**Proteome response of human A549 lung carcinoma cells to 4 Gy ionizing radiation**

A549 lung adenocarcinoma cells carrying a non-targeting control siRNA were exposed to 4 Gy of ionizing radiation and compared with unirradiated cells. A549 cells have wild-type p53, so DNA damage from radiation is expected to trigger p53 signalling and to halt the cell cycle.

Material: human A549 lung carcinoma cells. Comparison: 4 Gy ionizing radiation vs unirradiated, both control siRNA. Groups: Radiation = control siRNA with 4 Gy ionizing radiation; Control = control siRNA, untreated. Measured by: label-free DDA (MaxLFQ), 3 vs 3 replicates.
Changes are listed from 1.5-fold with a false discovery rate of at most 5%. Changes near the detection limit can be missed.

Of 3041 proteins tested, 30 were higher and 47 lower in “Radiation” than in “Control”.

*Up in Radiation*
VPS33B (Vacuolar protein sorting-associated protein 33B): 3.2x; CMAS (N-acylneuraminate cytidylyltransferase): 3.1x; LLPH (Protein LLP homolog): 2.9x; RBM27 (RNA-binding protein 27): 2.9x; SACM1L (Phosphatidylinositol-3-phosphatase SAC1): 2.7x; IGFBP7 (Insulin-like growth factor-binding protein 7): 2.4x; FDXR (NADPH:adrenodoxin oxidoreductase, mitochondrial): 2.2x; ALDH3B1 (Aldehyde dehydrogenase family 3 member B1): 1.9x; UBXN4 (UBX domain-containing protein 4): 1.8x; PDCD4 (Programmed cell death protein 4): 1.8x; ASCC3 (Activating signal cointegrator 1 complex subunit 3): 1.8x; TSFM (Elongation factor Ts, mitochondrial): 1.7x; YIPF5 (Protein YIPF5): 1.7x; BCL2L1 (Bcl-2-like protein 1): 1.7x; NDUFB11 (NADH dehydrogenase [ubiquinone] 1 beta subcomplex subunit 11, mitochondrial): 1.7x; PLXNB2 (Plexin-B2): 1.7x; TNFRSF10B (Tumor necrosis factor receptor superfamily member 10B): 1.7x; CSTF1 (Cleavage stimulation factor subunit 1): 1.6x; TSG101 (Tumor susceptibility gene 101 protein): 1.6x; AP3M1 (AP-3 complex subunit mu-1): 1.6x; TSPAN14 (Tetraspanin-14): 1.5x; YIPF6 (Protein YIPF6): 1.5x; SYNPO (Synaptopodin): 1.5x; SELENBP1 (Methanethiol oxidase): 1.5x.
KRT19 (Keratin, type I cytoskeletal 19): 1.5x; CMBL (Carboxymethylenebutenolidase homolog): 1.5x; RRM2B (Ribonucleoside-diphosphate reductase subunit M2 B): 1.5x; F11R (Junctional adhesion molecule A): 1.5x; PAPSS2 (Bifunctional 3'-phosphoadenosine 5'-phosphosulfate synthase 2): 1.5x; ALDH3A1 (Aldehyde dehydrogenase, dimeric NADP-preferring): 1.5x.

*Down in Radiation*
MKI67 (Proliferation marker protein Ki-67): 8.7x; AKAP13 (A-kinase anchor protein 13): 4.7x; MRPL21 (Large ribosomal subunit protein bL21m): 4.5x; MRPL54 (Large ribosomal subunit protein mL54): 2.9x; FHIP2A (FHF complex subunit HOOK interacting protein 2A): 2.6x; NCAPD2 (Condensin complex subunit 1): 2.3x; NSA2 (Ribosome biogenesis protein NSA2 homolog): 2.3x; RABGGTB (Geranylgeranyl transferase type-2 subunit beta): 2.2x; GINS3 (DNA replication complex GINS protein PSF3): 2.2x; CKS2 (Cyclin-dependent kinases regulatory subunit 2): 2.2x; H1-2 (Histone H1.2): 2.2x; CKS1B (Cyclin-dependent kinases regulatory subunit 1): 2.2x; MCMBP (Mini-chromosome maintenance complex-binding protein): 2.1x; TOP2A (DNA topoisomerase 2-alpha): 2.1x; RNF126 (E3 ubiquitin-protein ligase RNF126): 2.1x; MCM7 (DNA replication licensing factor MCM7): 1.9x; MCM4 (DNA replication licensing factor MCM4): 1.9x; H1-3 (Histone H1.3): 1.9x; TRIR (Telomerase RNA component interacting RNase): 1.9x; MRFAP1 (MORF4 family-associated protein 1): 1.8x; H1-4 (Histone H1.4): 1.8x; CERS2 (Ceramide synthase 2): 1.8x; DUSP12 (Dual specificity protein phosphatase 12): 1.8x; ALKBH5 (RNA demethylase ALKBH5): 1.8x; SMC3 (Structural maintenance of chromosomes protein 3): 1.7x; NCAPG (Condensin complex subunit 3): 1.7x; MCM3 (DNA replication licensing factor MCM3): 1.7x; MCM2 (DNA replication licensing factor MCM2): 1.7x; RAB5A (Ras-related protein Rab-5A): 1.7x.
DUT (Deoxyuridine 5'-triphosphate nucleotidohydrolase, mitochondrial): 1.7x; EIF4EBP1 (Eukaryotic translation initiation factor 4E-binding protein 1): 1.7x; TSNAX (Translin-associated protein X): 1.7x; CHD4 (Chromodomain-helicase-DNA-binding protein 4): 1.7x; GEMIN7 (Gem-associated protein 7): 1.6x; COA4 (Cytochrome c oxidase assembly factor 4 homolog, mitochondrial): 1.6x; SLC1A5 (Neutral amino acid transporter B(0)): 1.6x; HMGB2 (High mobility group protein B2): 1.6x; MCM5 (DNA replication licensing factor MCM5): 1.6x; PSMG1 (Proteasome assembly chaperone 1): 1.6x; RPA3 (Replication protein A 14 kDa subunit): 1.6x; EXOSC10 (Exosome complex component 10): 1.6x; SNW1 (SNW domain-containing protein 1): 1.6x; HTATSF1 (17S U2 SnRNP complex component HTATSF1): 1.5x; ENOPH1 (Enolase-phosphatase E1): 1.5x; BAZ1B (Tyrosine-protein kinase BAZ1B): 1.5x; FEN1 (Flap endonuclease 1): 1.5x; CCDC86 (Coiled-coil domain-containing protein 86): 1.5x.

Ki-67 falls 8.7-fold, and DNA replication and mitosis proteins fall as well: MCM2, MCM3, MCM4, MCM7, TOP2A, condensin subunits, CKS1B and CKS2. Known p53 target genes rise, including TNFRSF10B (DR5), FDXR and RRM2B. Together these point to a DNA-damage-induced proliferation arrest.